## Streptomyces coelicolor SCO5396 (Cellulose-binding protein)

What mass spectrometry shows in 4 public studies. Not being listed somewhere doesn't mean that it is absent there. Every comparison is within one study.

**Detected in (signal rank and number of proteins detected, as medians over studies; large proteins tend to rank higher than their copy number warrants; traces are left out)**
- cultured cells: #250 of 1900 (4 studies, 88 to 1200)

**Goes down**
- strain 2H1I vs wild type, in Streptomyces coelicolor colonies grown on SFM agar: 2× (n=3)
- strain 8H1B vs wild type, in Streptomyces coelicolor colonies grown on SFM agar: 2.2× (n=3)
- strain 9H1A vs wild type, in Streptomyces coelicolor colonies grown on SFM agar: 2.3× (n=3)
- strain 9H1B vs wild type, in Streptomyces coelicolor colonies grown on SFM agar: 2.1× (n=3)